Flrt3 – Leucine-rich repeat transmembrane protein FLRT3, Rattus norvegicus

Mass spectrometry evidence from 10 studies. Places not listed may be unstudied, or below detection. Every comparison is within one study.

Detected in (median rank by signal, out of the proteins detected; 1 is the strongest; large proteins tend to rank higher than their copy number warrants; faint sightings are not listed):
- bronchoalveolar lavage fluid [rank 510 of 1100 (1 study)]
- heart primordium [rank 2300 of 7200 (1 study)]
- primitive heart tube [rank 2600 of 7100 (1 study)]
- lung [rank 2900 of 7600 (2 studies, 2900 to 3000)]
- cortical neurons [rank 2600 of 4700 (1 study)]
- frontal cortex [rank 4500 of 6700 (1 study)]
- hippocampus [rank 5400 of 8500 (2 studies, 5300 to 5500)]

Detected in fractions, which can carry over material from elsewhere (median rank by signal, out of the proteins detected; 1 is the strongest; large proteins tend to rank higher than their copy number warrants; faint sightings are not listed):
- L6 myoblasts, membranes [rank 1700 of 6200 (1 study)]

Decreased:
- 7-day myotubes vs undifferentiated myoblasts, in membrane-enriched fraction of rat L6 myoblast cell line differentiated into myotubes: 1.3-fold (n=3)
- Tbx18 transduction vs GFP transduction, in neonatal rat ventricular myocytes in culture: 1.9-fold (n=5)